== Mus musculus Dpysl4 Dihydropyrimidinase-related protein 4 ==

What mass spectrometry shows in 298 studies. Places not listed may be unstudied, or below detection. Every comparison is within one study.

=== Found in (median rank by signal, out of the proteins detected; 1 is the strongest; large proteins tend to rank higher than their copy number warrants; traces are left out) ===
• neural retina — rank 220 of 6200 (2 studies, 170 to 280)
• hippocampal neurons — rank 240 of 7300 (2 studies, 160 to 320)
• Purkinje cells — rank 150 of 2600 (1 study)
• cortico-hippocampal neurons — rank 200 of 3800 (1 study)
• mixed forebrain culture — rank 220 of 3300 (1 study)
• ventral tegmental area — rank 220 of 3200 (1 study)
• corpus callosum — rank 300 of 5100 (2 studies, 280 to 310)
• prefrontal cortex — rank 320 of 5600 (4 studies, 230 to 480)
• retina — rank 240 of 3000 (16 studies, middle half 150 to 330)
• kidney glomerulus — rank 430 of 8800 (1 study)
• olfactory bulb — rank 280 of 3600 (3 studies, 200 to 300)
• midbrain — rank 340 of 5100 (1 study)
• cortical neurons (Mus musculus with West Nile virus) — rank 340 of 4800 (1 study)
• embryonic cerebral cortex — rank 390 of 6200 (2 studies, 170 to 610)
• cerebellum — rank 300 of 3500 (12 studies, middle half 180 to 510)
• cerebral cortex — rank 340 of 4400 (16 studies, middle half 230 to 460)
• dentate gyrus — rank 320 of 3800 (2 studies, 290 to 360)
• embryo head — rank 460 of 7400 (1 study)
• primary neurons — rank 380 of 5000 (2 studies, 320 to 440)
• cortical cultures (Mus musculus with Human alphaherpesvirus 1) — rank 350 of 4100 (1 study)
• cultured hippocampal neurons — rank 360 of 4400 (1 study)
• nucleus accumbens — rank 220 of 1700 (4 studies, 140 to 490)
• brain — rank 360 of 4400 (44 studies, middle half 240 to 530)
• striatum — rank 390 of 4700 (11 studies, middle half 340 to 470)
• hippocampus — rank 370 of 4100 (48 studies, middle half 260 to 480)
• spinal cord stem cell cultures — rank 410 of 4900 (1 study)
• cortical cultures — rank 380 of 4200 (1 study)
• frontal cortex — rank 420 of 4200 (3 studies, 300 to 460)
• hypothalamus — rank 380 of 3600 (8 studies, middle half 320 to 430)
• hippocampal slice culture — rank 280 of 1800 (1 study)
• lung tumor — rank 470 of 4400 (1 study)
• cortical neurons — rank 520 of 5200 (8 studies, middle half 390 to 690)
• cortex — rank 380 of 2500 (5 studies, 240 to 440)
• forebrain excitatory neurons — rank 520 of 4700 (1 study)
• NCU10K cells — rank 460 of 3600 (1 study)
• thalamus — rank 560 of 5200 (2 studies)
• medial prefrontal cortex — rank 390 of 2400 (1 study)
• dentate gyrus granule cell layer — rank 520 of 3700 (1 study)
• brainstem — rank 650 of 5000 (2 studies, 220 to 1100)
• microglia — rank 750 of 6000 (5 studies, 540 to 4300)
• retinal progenitor cells — rank 740 of 4700 (1 study)
• aorta — rank 700 of 4000 (2 studies, 260 to 1100)
• neural stem cells — rank 880 of 6200 (2 studies, 800 to 960)
• spinal cord — rank 660 of 3300 (5 studies, 300 to 1700)
• forebrain — rank 830 of 4700 (2 studies, 210 to 1500)
• neocortex — rank 890 of 5100 (1 study)
• medial forebrain bundle — rank 480 of 1500 (1 study)
• inhibitory forebrain neurons — rank 760 of 3800 (1 study)
• hippocampal CA pyramidal cell layer — rank 770 of 3800 (1 study)
• motor cortex — rank 590 of 2100 (1 study)
• caudate putamen — rank 520 of 1500 (1 study)
• cone photoreceptors — rank 480 of 1100 (1 study)
• neural progenitor cells — rank 700 of 2400 (3 studies, 480 to 2500)
• testis — rank 1100 of 5500 (8 studies, middle half 920 to 1300)
• ventral mesencephalon — rank 590 of 1500 (1 study)
• tail tendon — rank 760 of 2300 (1 study)
• calvarial osteoblasts — rank 1100 of 4800 (1 study)
• suprachiasmatic nucleus — rank 640 of 1500 (1 study)
• dorsal root ganglion — rank 1500 of 7900 (3 studies, 1200 to 1700)
• sciatic nerve — rank 1400 of 6400 (5 studies, 900 to 2500)
• astrocytes — rank 1600 of 6800 (2 studies, 1100 to 2100)
• hippocampal graft (Homo sapiens with Mus musculus) — rank 1800 of 7600 (1 study)
• ovary — rank 2000 of 6900 (2 studies, 1500 to 2500)
• glomeruli — rank 2400 of 9700 (1 study)
• posterior presomitic mesoderm — rank 2300 of 7400 (1 study)
• circle of Willis — rank 1700 of 4000 (1 study)
• brain endothelial cells — rank 2300 of 7200 (1 study)
• somites — rank 2400 of 7500 (1 study)
• head — rank 2100 of 5800 (1 study)
• spermatocytes — rank 2400 of 7000 (1 study)
• lung — rank 2400 of 6500 (6 studies, 890 to 4400)
• cardiac outflow tract — rank 2500 of 6200 (1 study)
• anterior presomitic mesoderm — rank 2700 of 7500 (1 study)
• neuroblastoma tumor — rank 3000 of 8200 (2 studies, 2000 to 4000)
• gastruloids — rank 2300 of 4400 (1 study)
• quadriceps muscle — rank 2200 of 4000 (1 study)
• reprogrammed hepatocytes — rank 2200 of 3800 (1 study)
• cortical GFP-negative cells — rank 2500 of 4700 (1 study)
• stomach — rank 3300 of 8000 (2 studies, 2200 to 4500)
• glomerular endothelial cells — rank 2400 of 4000 (1 study)
• round spermatids — rank 2800 of 5200 (1 study)
• heart — rank 2900 of 4900 (5 studies, 2500 to 3500)
• gonadal white adipocytes — rank 4000 of 7600 (1 study)
• cardiomyocytes — rank 3500 of 5800 (2 studies, 3300 to 3700)
• pancreatic epithelial cells — rank 3400 of 5400 (1 study)
• thoracic aorta — rank 4200 of 7900 (1 study)
• cortical astrocytes — rank 3800 of 6500 (1 study)
• right ventricle — rank 3400 of 5100 (1 study)
• colon — rank 4500 of 8200 (2 studies, 4100 to 4800)
• tenocytes — rank 3900 of 6200 (1 study)
• left atrium — rank 3700 of 5300 (2 studies, 3600 to 3700)
• spermatogonia — rank 4500 of 7300 (1 study)
• mammary xenograft tumor (Homo sapiens with Mus musculus) — rank 4900 of 8100 (1 study)
• embryonic stem cells — rank 5100 of 7700 (2 studies, 4700 to 5400)
• brown adipose tissue — rank 5400 of 7900 (1 study)

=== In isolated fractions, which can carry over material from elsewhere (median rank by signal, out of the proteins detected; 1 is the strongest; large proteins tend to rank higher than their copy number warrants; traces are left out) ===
• cortical neuron neurites, neurites — rank 160 of 4500 (1 study)
• cerebellum, synaptic membranes — rank 140 of 3000 (1 study)
• hippocampus, FACS-sorted mossy fiber synaptosomes — rank 140 of 2400 (1 study)
• hippocampus, cytosol — rank 330 of 7800 (1 study)
• cerebral cortex, synaptosomes — rank 270 of 4800 (3 studies, 28 to 590)
• retina outer nuclear layer, outer nuclear layer — rank 220 of 3200 (1 study)
• cerebral cortex, synaptoneurosomes — rank 320 of 5500 (2 studies, 200 to 450)
• cerebellar neurons, axons — rank 150 of 1100 (1 study)
• cortical neuron soma, soma — rank 370 of 5800 (1 study)
• brain, synaptoneurosomes — rank 340 of 4300 (1 study)
• cerebral cortex, cytosol — rank 490 of 8200 (1 study)
• striatum, synaptosomes — rank 500 of 7800 (1 study)
• synaptosomes — rank 290 of 2300 (2 studies, 270 to 310)
• hippocampus, synaptic membranes — rank 330 of 2900 (1 study)
• brain, synaptic vesicles — rank 350 of 3100 (1 study)
• cortical neurons, axons — rank 210 of 1100 (1 study)
• cortical neurons, membranes — rank 280 of 1900 (1 study)
• hippocampus, soluble fraction — rank 270 of 1500 (1 study)
• retina, membranes — rank 480 of 4200 (1 study)
• brain and spinal cord, myelin — rank 500 of 4400 (1 study)
• retina photoreceptor segments, photoreceptor segments — rank 420 of 3000 (1 study)
• inferior colliculus, synaptosome-enriched P2 fraction — rank 570 of 4700 (1 study)
• hippocampus, synaptosomes — rank 520 of 3900 (6 studies, 270 to 720)
• striatum, synaptic mitochondria — rank 270 of 1000 (1 study)
• cerebral cortex, synaptic fraction — rank 350 of 1700 (1 study)
• cortical cultures, culture medium (Mus musculus with Human alphaherpesvirus 1) — rank 450 of 2600 (1 study)
• cortical cultures, culture medium — rank 460 of 2500 (1 study)
• brain, membranes — rank 570 of 3700 (4 studies, 220 to 900)
• prefrontal cortex, synaptic membranes — rank 520 of 3100 (1 study)
• hippocampus, P2 membrane fraction — rank 530 of 2900 (1 study)
• brain, mitochondria — rank 550 of 2700 (2 studies, 540 to 560)
• frontal cortex, synaptosomes — rank 610 of 3000 (1 study)
• striatum synaptosomes, synaptosomes — rank 600 of 2500 (1 study)
• striatum, synaptic membranes — rank 640 of 2700 (2 studies, 600 to 680)
• brain, extracellular vesicles — rank 750 of 2900 (2 studies, 550 to 940)
• small intestinal epithelial cells, membranes — rank 1300 of 6400 (1 study)
• astrocytes, culture medium — rank 980 of 3400 (1 study)
• mesothelial cells, cytosol — rank 1100 of 4200 (1 study)

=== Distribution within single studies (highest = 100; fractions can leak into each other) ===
• brain 100, kidney 14, liver 11
• brain 100, liver 17, kidney 15
• brain 100, heart 6, large intestine 4, stomach 3
• dorsal spinal cord 100, dorsal root ganglion 58, sciatic nerve 48, paw skin 3
• fractions of neural stem cells: cytosol 100, whole 84, nucleus 30
• retina 100, cone photoreceptors 78, rod photoreceptors 14

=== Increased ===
• mouse CCE embryonic stem cells | wild-type LSD1 rescue vs Lsd1 knockout | 1.4x (n=4)
• mouse CCE embryonic stem cells | catalytic-mutant LSD1 (A540E/K662A) rescue vs Lsd1 knockout | 1.3x (n=4)
• mouse embryonic stem cell-derived gastruloids | 72 h vs 0 h | 3.3x (n=3)
• mouse embryonic stem cell-derived gastruloids | 96 h vs 0 h | 6.4x (n=3)
• mouse embryonic stem cell-derived gastruloids | 120 h vs 0 h | 9.7x (n=3)
• NP-40 soluble fraction of left ventricles of 14-17 week old mice | Rbm20 R636Q knock-in vs wild type | 1.6x (n=6)
• neocortex lysate of CD-1 mice | E15.5 vs E14 | 1.6x (n=3)
• retina of dark-reared C57BL/6J mice at about postnatal day 37 | rd10 retinal degeneration vs wild type, both dark-reared | 1.6x (n=4)

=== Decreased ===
• whole aorta of Srf-floxed mice treated with tamoxifen | smooth muscle Srf knockout vs Cre-negative control | 1.5x (n=6)
• brain of mice | aged vs postnatal day 25 | 5x (n=3)
• crude synaptic vesicle fraction from brains of mice | 3 months vs 1 month old, wild type | 1.6x (n=3)
• crude synaptic vesicle fraction from brains of mice | 10 months vs 1 month old, wild type | 1.7x (n=3)
• female 1.8 XX mouse embryonic stem cells | XO vs XX wild type | 4.1x (n=6)
• female 1.8 XX mouse embryonic stem cells | Klhl13 and Dusp9 heterozygous deletion vs XX wild type | 2.8x (n=6)
• mouse CCE embryonic stem cells | Lsd1 knockout vs wild type | 1.4x (n=4)
• heart tissue of mice | heterozygous Chchd10 mutant knock-in vs wild type | 1.4x (n=4)
• microdissected small cell lung cancer tumor areas from formalin-fixed lungs of RPF genetically engineered mice | cisplatin-treated alveolar lesions vs vehicle-treated central lesions | 4.1x (n=3)
• YFP-high sorted Purkinje neurons of mice | Mfn2 knockout vs control, at 8 weeks | 1.5x (n=3)
• sorted male germ cells from mouse testis | zygotene vs leptotene spermatocytes | 2x (n=3)
• synaptic membrane fraction from striatum of mice | glutamatergic neuron-specific Fbxo7 knockout vs wild type | 1.7x (n=3)

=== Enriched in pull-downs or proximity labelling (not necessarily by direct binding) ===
• streptavidin pull-downs from cortex of adult mice | Camk2a-TurboID neuron pull-down vs no-TurboID control pull-down | 32x (n=3)

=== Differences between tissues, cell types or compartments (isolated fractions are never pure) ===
• Mus musculus | isolated brain endothelial cells vs full brain tissue | 4100x lower (n=4)
• Mus musculus synaptic membranes | cerebellum vs hippocampus, males | 1.6x higher (n=4)
• Mus musculus | GFP-positive interneurons vs GFP-negative cells, both from sham mice | 3.7x higher (n=6)
• Mus musculus | dentate gyrus granule cells vs CA pyramidal cells | 1.6x higher (n=2)
• Mus musculus | dorsal spinal cord vs dorsal root ganglia | 1.7x higher (n=6)
• FACS-sorted cells from mouse embryonic stem cell-derived gastruloids | BFP-positive vs reporter-negative cells | quantified only in Rest (n=3)
• FACS-sorted cells from mouse embryonic stem cell-derived gastruloids | RFP-positive vs reporter-negative cells | 1.8x lower (n=3)
• Mus musculus | kidney vs brain | 7.1x lower (n=2)
• Mus musculus | kidney vs brain | 6.8x lower (n=2)
• Mus musculus | liver vs brain | 9.1x lower (n=2)
• Mus musculus | liver vs brain | 5.8x lower (n=2)
• mouse neural stem cells | nucleus vs whole cell input | 2.5x lower (n=4)
• mouse neural stem cells | nucleus vs cytosol | 2.9x lower (n=4)
• Mus musculus | outer nuclear layer vs photoreceptor segments, in control mice | 1.8x higher (n=6)

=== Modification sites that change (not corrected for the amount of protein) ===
• S570 phosphorylation (O35098): left brain hemisphere (without cerebellum) of male mice | K3 tauopathy model vs wild type, both vehicle-treated | 1.9x higher (n=4)